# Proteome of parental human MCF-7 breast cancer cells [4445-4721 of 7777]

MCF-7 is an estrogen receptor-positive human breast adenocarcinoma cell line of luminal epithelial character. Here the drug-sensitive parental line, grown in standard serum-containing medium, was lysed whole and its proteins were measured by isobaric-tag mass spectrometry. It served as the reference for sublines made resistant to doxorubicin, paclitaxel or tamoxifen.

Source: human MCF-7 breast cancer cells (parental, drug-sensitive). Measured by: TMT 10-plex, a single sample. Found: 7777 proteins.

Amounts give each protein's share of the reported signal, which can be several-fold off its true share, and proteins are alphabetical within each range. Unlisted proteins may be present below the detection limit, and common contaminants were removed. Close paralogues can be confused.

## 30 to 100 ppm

| symbol | protein id | protein name |
| --- | --- | --- |
| ARAF | P10398 | Serine/threonine-protein kinase A-Raf |
| ARB2A | Q8WUF8 | Cotranscriptional regulator ARB2A |
| ATG5 | Q9H1Y0 | Autophagy protein 5 |
| CARS2 | Q9HA77 | Probable cysteine--tRNA ligase, mitochondrial |
| HMGCR | A0A7P0Z481 | 3-hydroxy-3-methylglutaryl coenzyme A reductase |
| INTS5 | Q6P9B9 | Integrator complex subunit 5 |
| KIF1B | O60333 | Kinesin-like protein KIF1B |
| NEO1 | Q92859 | Neogenin |
| NRM | Q8IXM6 | Nurim |
| NUF2 | Q9BZD4 | Kinetochore protein Nuf2 |
| ORC1 | Q13415 | Origin recognition complex subunit 1 |
| PMS2 | P54278 | Mismatch repair endonuclease PMS2 |
| PPFIA3 | O75145 | Liprin-alpha-3 |
| REPS1 | Q96D71 | RalBP1-associated Eps domain-containing protein 1 |
| RRAGC | Q9HB90 | Ras-related GTP-binding protein C |
| SLC16A3 | J3QQV2 | Monocarboxylate transporter 4 |
| SLC35F6 | Q8N357 | Solute carrier family 35 member F6 |
| SMAP1 | Q8IYB5 | Stromal membrane-associated protein 1 |
| SMG6 | Q86US8 | Telomerase-binding protein EST1A |
| SORL1 | Q92673 | Sortilin-related receptor |
| TIMM17B | O60830 | Mitochondrial import inner membrane translocase subunit Tim17-B |
| TXNDC17 | Q9BRA2 | Thioredoxin domain-containing protein 17 |
| UBE2H | P62256 | Ubiquitin-conjugating enzyme E2 H |
| ZNF318 | Q5VUA4 | Zinc finger protein 318 |

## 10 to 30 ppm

| symbol | protein id | protein |
| --- | --- | --- |
| AAGAB | Q6PD74 | Alpha- and gamma-adaptin-binding protein p34 |
| ACTR8 | Q9H981 | Actin-related protein 8 |
| ADCK1 | Q86TW2 | AarF domain-containing protein kinase 1 |
| AFAP1 | Q8N556 | Actin filament-associated protein 1 |
| AGMAT | Q9BSE5 | Guanidino acid hydrolase, mitochondrial |
| AKT2 | P31751 | RAC-beta serine/threonine-protein kinase |
| ALDH2 | P05091 | Aldehyde dehydrogenase, mitochondrial |
| ANAPC4 | Q9UJX5 | Anaphase-promoting complex subunit 4 |
| ANKS1A | Q92625 | Ankyrin repeat and SAM domain-containing protein 1A |
| ANKZF1 | Q9H8Y5 | tRNA endonuclease ANKZF1 |
| AP2S1 | M0R0N4 | AP complex subunit sigma |
| AP4B1 | Q9Y6B7 | AP-4 complex subunit beta-1 |
| ARL15 | Q9NXU5 | ADP-ribosylation factor-like protein 15 |
| ASCC1 | Q8N9N2 | Activating signal cointegrator 1 complex subunit 1 |
| ASF1B | Q9NVP2 | Histone chaperone ASF1B |
| ATP11B | Q9Y2G3 | Phospholipid-transporting ATPase IF |
| ATP6V1D | Q9Y5K8 | V-type proton ATPase subunit D |
| ATXN3 | G3V3R7 | Ubiquitinyl hydrolase 1 |
| BAP1 | F8W6N3 | Ubiquitin carboxyl-terminal hydrolase |
| BAZ2B | Q9UIF8 | Bromodomain adjacent to zinc finger domain protein 2B |
| BECN1 | Q14457 | Beclin-1 |
| BEND3 | Q5T5X7 | BEN domain-containing protein 3 |
| BSPRY | Q5W0U4 | B box and SPRY domain-containing protein |
| BST2 | Q10589 | Bone marrow stromal antigen 2 |
| BTN2A1 | Q7KYR7 | Butyrophilin subfamily 2 member A1 |
| C1orf174 | Q8IYL3 | UPF0688 protein C1orf174 |
| CAMKV | C9J9E2 | CaM kinase-like vesicle-associated protein |
| CARMIL1 | Q5VZK9 | F-actin-uncapping protein LRRC16A |
| CCNL1 | Q9UK58 | Cyclin-L1 |
| CDK17 | Q00537 | Cyclin-dependent kinase 17 |
| CHPF2 | Q9P2E5 | Chondroitin sulfate glucuronyltransferase |
| CIAO1 | O76071 | Probable cytosolic iron-sulfur protein assembly protein CIAO1 |
| CIAO2B | Q9Y3D0 | Cytosolic iron-sulfur assembly component 2B |
| CIR1 | Q86X95 | Corepressor interacting with RBPJ 1 |
| CNOT4 | O95628 | CCR4-NOT transcription complex subunit 4 |
| COL18A1 | P39060 | Collagen alpha-1(XVIII) chain |
| COMMD4 | Q9H0A8 | COMM domain-containing protein 4 |
| COMMD8 | Q9NX08 | COMM domain-containing protein 8 |
| CPNE2 | Q96FN4 | Copine-2 |
| CRABP1 | P29762 | Cellular retinoic acid-binding protein 1 |
| CRELD1 | A0A669KAV0 | Protein disulfide-isomerase |
| CTDSPL2 | Q05D32 | CTD small phosphatase-like protein 2 |
| CTSL | P07711 | Procathepsin L |
| CYBC1 | Q9BQA9 | Cytochrome b-245 chaperone 1 |
| DCAF8 | Q5TAQ9 | DDB1- and CUL4-associated factor 8 |
| DCLK1 | O15075 | Serine/threonine-protein kinase DCLK1 |
| DCP1A | Q9NPI6 | mRNA-decapping enzyme 1A |
| DCTD | P32321 | Deoxycytidylate deaminase |
| DDX19B | Q9UMR2 | ATP-dependent RNA helicase DDX19B |
| DDX59 | Q5T1V6 | Probable ATP-dependent RNA helicase DDX59 |
| DERA | Q9Y315 | Deoxyribose-phosphate aldolase |
| DNAJB2 | P25686 | DnaJ homolog subfamily B member 2 |
| DNAJC25 | Q9H1X3 | DnaJ homolog subfamily C member 25 |
| DPY19L4 | Q7Z388 | Probable C-mannosyltransferase DPY19L4 |
| DPYSL5 | Q9BPU6 | Dihydropyrimidinase-related protein 5 |
| DR1 | Q01658 | Protein Dr1 |
| DROSHA | Q9NRR4 | Ribonuclease 3 |
| DTNA | A0A7P0T9L1 | Dystrobrevin |
| DUSP23 | Q9BVJ7 | Dual specificity protein phosphatase 23 |
| EPB41L3 | A0A0A0MRA8 | Band 4.1-like protein 3 |
| ERGIC2 | A0A087WU02 | Endoplasmic reticulum-Golgi intermediate compartment protein 2 |
| ERI1 | Q8IV48 | 3'-5' exoribonuclease 1 |
| ESS2 | Q96DF8 | Splicing factor ESS-2 homolog |
| FAM8A1 | Q9UBU6 | Protein FAM8A1 |
| FHIP2A | Q5W0V3 | FHF complex subunit HOOK interacting protein 2A |
| FNBP1L | Q5T0N5 | Formin-binding protein 1-like |
| FRMD6 | Q96NE9 | FERM domain-containing protein 6 |
| GBP2 | P32456 | Guanylate-binding protein 2 |
| GEMIN2 | O14893 | Gem-associated protein 2 |
| GID8 | Q9NWU2 | Glucose-induced degradation protein 8 homolog |
| GINS4 | Q9BRT9 | DNA replication complex GINS protein SLD5 |
| GK | P32189 | Glycerol kinase |
| GMFB | G3V4P8 | Glia maturation factor beta |
| GMIP | Q9P107 | GEM-interacting protein |
| GNG10 | P50151 | Guanine nucleotide-binding protein G(I)/G(S)/G(O) subunit gamma-10 |
| GPAT3 | Q53EU6 | Glycerol-3-phosphate acyltransferase 3 |
| GPR107 | G5E994 | G protein-coupled receptor 107, isoform CRA_c |
| GPR89B | P0CG08 | Golgi pH regulator B |
| GTF2A2 | P52657 | Transcription initiation factor IIA subunit 2 |
| GTPBP3 | Q969Y2 | 5-taurinomethyluridine-[tRNA] synthase subunit GTPB3, mitochondrial |
| H6PD | O95479 | GDH/6PGL endoplasmic bifunctional protein |
| HCFC2 | Q9Y5Z7 | Host cell factor 2 |
| HEATR3 | Q7Z4Q2 | HEAT repeat-containing protein 3 |
| HSBP1 | O75506 | Heat shock factor-binding protein 1 |
| HYPK | Q9NX55 | Huntingtin-interacting protein K |
| IFI35 | P80217 | Interferon-induced 35 kDa protein |
| IFIH1 | Q9BYX4 | Interferon-induced helicase C domain-containing protein 1 |
| IFIT1 | P09914 | Antiviral innate immune response effector IFIT1 |
| INPP4A | Q96PE3 | Inositol polyphosphate-4-phosphatase type I A |
| ITFG1 | Q8TB96 | T-cell immunomodulatory protein |
| ITGA5 | P08648 | Integrin alpha-5 |
| JPT1 | Q9UK76 | Jupiter microtubule associated homolog 1 |
| JTB | O76095 | Protein JTB |
| KANK2 | Q63ZY3 | KN motif and ankyrin repeat domain-containing protein 2 |
| KDM1B | H0Y6H0 | Lysine-specific histone demethylase 1B |
| KDM6A | O15550 | Lysine-specific demethylase 6A |
| KEAP1 | Q14145 | Kelch-like ECH-associated protein 1 |
| KIAA0100 | K7EQ86 | KIAA0100, isoform CRA_a |
| KIAA1143 | Q96AT1 | Uncharacterized protein KIAA1143 |
| KIF3B | O15066 | Kinesin-like protein KIF3B |
| KLC4 | Q9NSK0 | Kinesin light chain 4 |
| LDLR | J3KMZ9 | Low-density lipoprotein receptor |
| LENG1 | Q96BZ8 | Leukocyte receptor cluster member 1 |
| LMF2 | Q9BU23 | Lipase maturation factor 2 |
| LRP10 | Q7Z4F1 | Low-density lipoprotein receptor-related protein 10 |
| LRRC41 | Q15345 | Leucine-rich repeat-containing protein 41 |
| LRRC8D | Q7L1W4 | Volume-regulated anion channel subunit LRRC8D |
| MAPT | A0A0G2JQJ7 | Microtubule-associated protein |
| MED10 | Q9BTT4 | Mediator of RNA polymerase II transcription subunit 10 |
| MED20 | Q9H944 | Mediator of RNA polymerase II transcription subunit 20 |
| MED27 | Q6P2C8 | Mediator of RNA polymerase II transcription subunit 27 |
| MED6 | G3V4A5 | Mediator of RNA polymerase II transcription subunit 6 |
| MEMO1 | Q9Y316 | Protein MEMO1 |
| METTL1 | Q9UBP6 | tRNA (guanine-N(7)-)-methyltransferase |
| MKRN2 | Q9H000 | E3 ubiquitin-protein ligase makorin-2 |
| MPP2 | A0A0D9SFF8 | MAGUK p55 subfamily member 2 |
| MRPL52 | Q86TS9 | Large ribosomal subunit protein mL52 |
| MTCL2 | O94964 | Microtubule cross-linking factor 2 |
| MTR | Q99707 | Methionine synthase |
| MVB12A | Q96EY5 | Multivesicular body subunit 12A |
| NAA16 | Q6N069 | N-alpha-acetyltransferase 16, NatA auxiliary subunit |
| NAE1 | Q13564 | NEDD8-activating enzyme E1 regulatory subunit |
| NAF1 | Q96HR8 | H/ACA ribonucleoprotein complex non-core subunit NAF1 |
| NCS1 | P62166 | Neuronal calcium sensor 1 |
| NECAP2 | Q9NVZ3 | Adaptin ear-binding coat-associated protein 2 |
| NECTIN4 | Q96NY8 | Nectin-4 |
| NEDD4 | P46934 | E3 ubiquitin-protein ligase NEDD4 |
| NMNAT1 | Q9HAN9 | Nicotinamide/nicotinic acid mononucleotide adenylyltransferase 1 |
| NMT2 | O60551 | Glycylpeptide N-tetradecanoyltransferase 2 |
| NOP10 | Q9NPE3 | H/ACA ribonucleoprotein complex subunit 3 |
| NPNT | Q6UXI9 | Nephronectin |
| NRDE2 | Q9H7Z3 | Nuclear exosome regulator NRDE2 |
| NSMCE2 | E5RFJ1 | E3 SUMO-protein ligase NSE2 |
| NTMT1 | Q9BV86 | N-terminal Xaa-Pro-Lys N-methyltransferase 1 |
| ODF2 | Q5BJF6 | Outer dense fiber protein 2 |
| OPLAH | O14841 | 5-oxoprolinase |
| OSTF1 | Q92882 | Osteoclast-stimulating factor 1 |
| PARG | Q86W56 | Poly(ADP-ribose) glycohydrolase |
| PARP10 | E9PK67 | Poly [ADP-ribose] polymerase |
| PARP12 | Q9H0J9 | Protein mono-ADP-ribosyltransferase PARP12 |
| PDLIM4 | P50479 | PDZ and LIM domain protein 4 |
| PDRG1 | Q9NUG6 | p53 and DNA damage-regulated protein 1 |
| PDZD8 | Q8NEN9 | PDZ domain-containing protein 8 |
| PGK2 | P07205 | Phosphoglycerate kinase 2 |
| PHKG2 | J3KNN3 | Phosphorylase kinase |
| PI4KB | Q9UBF8 | Phosphatidylinositol 4-kinase beta |
| PIAS4 | Q8N2W9 | E3 SUMO-protein ligase PIAS4 |
| PICK1 | Q9NRD5 | PRKCA-binding protein |
| PIGA | P37287 | Phosphatidylinositol N-acetylglucosaminyltransferase subunit A |
| PIGK | Q92643 | GPI-anchor transamidase |
| PIK3C3 | A8MYT4 | Phosphatidylinositol 3-kinase catalytic subunit type 3 |
| PISD | Q9UG56 | Phosphatidylserine decarboxylase proenzyme, mitochondrial |
| PLXNB1 | O43157 | Plexin-B1 |
| PPM1B | O75688 | Protein phosphatase 1B |
| PPP1R13B | A0A3B3ISJ2 | Apoptosis-stimulating of p53 protein 1 |
| PPP1R2 | E7EMN6 | Protein phosphatase inhibitor 2 |
| PPP1R21 | Q6ZMI0 | Protein phosphatase 1 regulatory subunit 21 |
| PPP2CA | P67775 | Serine/threonine-protein phosphatase 2A catalytic subunit alpha isoform |
| PRKACB | P22694 | cAMP-dependent protein kinase catalytic subunit beta |
| PTPRA | P18433 | Receptor-type tyrosine-protein phosphatase alpha |
| RAB15 | P59190 | Ras-related protein Rab-15 |
| RAB17 | Q9H0T7 | Ras-related protein Rab-17 |
| RBM33 | Q96EV2 | RNA-binding protein 33 |
| RBMXL1 | Q96E39 | RNA binding motif protein, X-linked-like-1 |
| RHOT1 | Q8IXI2 | Mitochondrial Rho GTPase 1 |
| RICTOR | Q6R327 | Rapamycin-insensitive companion of mTOR |
| RIOK3 | O14730 | Serine/threonine-protein kinase RIO3 |
| RIOX2 | Q8IUF8 | Ribosomal oxygenase 2 |
| RNF139 | Q8WU17 | E3 ubiquitin-protein ligase RNF139 |
| RNF149 | Q8NC42 | E3 ubiquitin-protein ligase RNF149 |
| RNF169 | Q8NCN4 | E3 ubiquitin-protein ligase RNF169 |
| RNF31 | Q96EP0 | E3 ubiquitin-protein ligase RNF31 |
| RPA3 | P35244 | Replication protein A 14 kDa subunit |
| RPAP1 | Q9BWH6 | RNA polymerase II-associated protein 1 |
| RPP25 | Q9BUL9 | Ribonuclease P protein subunit p25 |
| RRM2B | Q7LG56 | Ribonucleoside-diphosphate reductase subunit M2 B |
| SAAL1 | E9PRZ1 | Protein SAAL1 |
| SAP30 | O75446 | Histone deacetylase complex subunit SAP30 |
| SCFD2 | Q8WU76 | Sec1 family domain-containing protein 2 |
| SDR39U1 | Q9NRG7 | Epimerase family protein SDR39U1 |
| SEC24B | O95487 | Protein transport protein Sec24B |
| SELENOF | A0A087X1G7 | Selenoprotein F |
| SERPINB8 | P50452 | Serpin B8 |
| SETD7 | Q8WTS6 | Histone-lysine N-methyltransferase SETD7 |
| SFT2D3 | Q587I9 | Vesicle transport protein SFT2C |
| SGPP1 | Q9BX95 | Sphingosine-1-phosphate phosphatase 1 |
| SIGIRR | Q6IA17 | Single Ig IL-1-related receptor |
| SLC11A2 | A0A2R8YD71 | Natural resistance-associated macrophage protein 2 |
| SLC15A4 | Q8N697 | Solute carrier family 15 member 4 |
| SLC29A1 | Q99808 | Equilibrative nucleoside transporter 1 |
| SLC30A1 | Q9Y6M5 | Proton-coupled zinc antiporter SLC30A1 |
| SLX9 | Q9NSI2 | Ribosome biogenesis protein SLX9 homolog |
| SMAD2 | Q15796 | Mothers against decapentaplegic homolog 2 |
| SNF8 | Q96H20 | Vacuolar-sorting protein SNF8 |
| SNX9 | A0A7P0T8D4 | Sorting nexin |
| SOS1 | Q07889 | Son of sevenless homolog 1 |
| SP100 | P23497 | Nuclear autoantigen Sp-100 |
| SP3 | H0Y7L6 | Transcription factor Sp3 |
| SPAG5 | Q96R06 | Sperm-associated antigen 5 |
| STAP2 | Q9UGK3 | Signal-transducing adaptor protein 2 |
| STEAP3 | Q658P3 | Metalloreductase STEAP3 |
| STEEP1 | Q9H5V9 | STING ER exit protein |
| STK35 | A0A0C4DGC9 | Serine/threonine-protein kinase 35 |
| SYNJ2BP | P57105 | Synaptojanin-2-binding protein |
| SYS1 | Q8N2H4 | Protein SYS1 homolog |
| SYTL1 | Q8IYJ3 | Synaptotagmin-like protein 1 |
| TAF7 | Q15545 | Transcription initiation factor TFIID subunit 7 |
| TBL1X | A0A804HJZ5 | F-box-like/WD repeat-containing protein TBL1X |
| TBX2 | Q13207 | T-box transcription factor TBX2 |
| TCEA3 | S4R3M9 | Transcription elongation factor A protein 3 |
| THADA | Q6YHU6 | tRNA (32-2'-O)-methyltransferase regulator THADA |
| TIGAR | Q9NQ88 | Fructose-2,6-bisphosphatase TIGAR |
| TIMM8B | G3XAN8 | Mitochondrial import inner membrane translocase subunit |
| TMEM238 | C9JI98 | Transmembrane protein 238 |
| TMEM41B | Q5BJD5 | Transmembrane protein 41B |
| TMEM64 | Q6YI46 | Transmembrane protein 64 |
| TMTC2 | Q8N394 | Protein O-mannosyl-transferase TMTC2 |
| TMUB2 | Q71RG4 | Transmembrane and ubiquitin-like domain-containing protein 2 |
| TMX4 | Q9H1E5 | Thioredoxin-related transmembrane protein 4 |
| TNPO2 | O14787 | Transportin-2 |
| TRAF4 | Q9BUZ4 | TNF receptor-associated factor 4 |
| TRAPPC5 | Q8IUR0 | Trafficking protein particle complex subunit 5 |
| TRIM41 | Q8WV44 | E3 ubiquitin-protein ligase TRIM41 |
| TRIOBP | Q9H2D6 | TRIO and F-actin-binding protein |
| TRIP6 | Q15654 | Thyroid receptor-interacting protein 6 |
| TTC39A | Q5SRH9 | Tetratricopeptide repeat protein 39A |
| TTC5 | Q8N0Z6 | Tetratricopeptide repeat protein 5 |
| TTI1 | O43156 | TELO2-interacting protein 1 homolog |
| TTN | Q8WZ42 | Titin |
| TYK2 | E9PM19 | Tyrosine-protein kinase |
| UBA5 | Q9GZZ9 | Ubiquitin-like modifier-activating enzyme 5 |
| UBE2R2 | Q712K3 | Ubiquitin-conjugating enzyme E2 R2 |
| UBR1 | Q8IWV7 | E3 ubiquitin-protein ligase UBR1 |
| UBR3 | Q6ZT12 | E3 ubiquitin-protein ligase UBR3 |
| UBXN6 | Q9BZV1 | UBX domain-containing protein 6 |
| UCK1 | Q9HA47 | Uridine-cytidine kinase 1 |
| UFC1 | Q9Y3C8 | Ubiquitin-fold modifier-conjugating enzyme 1 |
| USP11 | P51784 | Ubiquitin carboxyl-terminal hydrolase 11 |
| USP20 | Q9Y2K6 | Ubiquitin carboxyl-terminal hydrolase 20 |
| VPS26B | Q4G0F5 | Vacuolar protein sorting-associated protein 26B |
| VPS36 | Q86VN1 | Vacuolar protein-sorting-associated protein 36 |
| VPS72 | Q15906 | Vacuolar protein sorting-associated protein 72 homolog |
| VRK3 | Q8IV63 | Serine/threonine-protein kinase VRK3 |
| WDR7 | Q9Y4E6 | WD repeat-containing protein 7 |
| WIPF2 | Q8TF74 | WAS/WASL-interacting protein family member 2 |
| WWC1 | H0YBE8 | Protein KIBRA |
| XPR1 | Q9UBH6 | Solute carrier family 53 member 1 |
| YTHDF1 | Q9BYJ9 | YTH domain-containing family protein 1 |
| ZC3H8 | A0A0C4DGZ1 | Zinc finger CCCH domain-containing protein 8 |
| ZCCHC17 | A0A087WXU5 | Nucleolar protein of 40 kDa |
| ZFP91 | Q96JP5 | E3 ubiquitin-protein ligase ZFP91 |
| ZFPL1 | O95159 | Zinc finger protein-like 1 |
| ZNF48 | Q96MX3 | Zinc finger protein 48 |